== B4DQD2, cDNA FLJ52935, highly similar to CMRF35-like-molecule 1, Homo sapiens ==

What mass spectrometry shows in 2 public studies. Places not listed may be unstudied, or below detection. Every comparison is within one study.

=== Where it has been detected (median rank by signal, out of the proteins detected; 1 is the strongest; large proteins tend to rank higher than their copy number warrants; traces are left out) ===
  THP-1 cells: rank 3300 of 4800 (1 study)

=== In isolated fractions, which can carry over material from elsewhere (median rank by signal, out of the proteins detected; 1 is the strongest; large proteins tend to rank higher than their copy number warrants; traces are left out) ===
  monocyte-derived macrophages, cell surface: rank 260 of 890 (1 study)

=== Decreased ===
  interleukin-4 (M2a polarisation) vs M-CSF-only control — surface proteins of human monocyte-derived macrophages differentiated in culture from CD14+ blood monocytes — 3× (n=2)